MOV10 (Putative helicase MOV-10), Bos taurus [Q0V8H6]

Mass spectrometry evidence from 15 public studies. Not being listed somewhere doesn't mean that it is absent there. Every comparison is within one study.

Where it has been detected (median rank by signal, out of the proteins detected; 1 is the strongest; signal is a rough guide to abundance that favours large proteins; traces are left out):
blastocyst [rank 270 of 2200 (2 studies, 250 to 280)]
MDBK cells (Bos taurus with Caprine alphaherpesvirus 1) [rank 430 of 3100 (1 study)]
MDBK cells [rank 460 of 3100 (1 study)]
granulosa cells [rank 720 of 4100 (1 study)]
kidney [rank 1200 of 5200 (1 study)]
anterior pituitary [rank 1200 of 3800 (1 study)]
myoblasts [rank 1600 of 4800 (1 study)]
endometrial epithelial cells [rank 990 of 1700 (1 study)]
cumulus cells [rank 1200 of 2100 (1 study)]
testis [rank 2100 of 4400 (1 study)]
arcuate nucleus [rank 2200 of 4300 (1 study)]

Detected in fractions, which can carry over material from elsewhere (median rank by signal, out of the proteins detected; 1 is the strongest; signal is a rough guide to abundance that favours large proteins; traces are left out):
uterine fluid, extracellular vesicles [rank 350 of 1200 (1 study)]

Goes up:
blastocyst vs 8-12 cell stage — pools of 4 in vivo-developed embryos from Holstein donor cows — quantified only in blastocyst (n=4)
heat inactivation after EV depletion vs no heat inactivation — small extracellular vesicles isolated by ultracentrifugation from foetal bovine serum — 2x (n=3)
heat inactivation after EV depletion vs heat inactivation before EV depletion — small extracellular vesicles isolated by ultracentrifugation from foetal bovine serum — 2.5x (n=3)

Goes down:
estrous cycle day 8-12 vs day 5-7 — corpus luteum of German Fleckvieh dairy cows — 2.4x (n=8)
conventional differentiation medium vs undifferentiated myoblasts in myoblast medium — primary bovine myoblast lines derived from skeletal muscle and expanded in culture — 1.5x (n=2)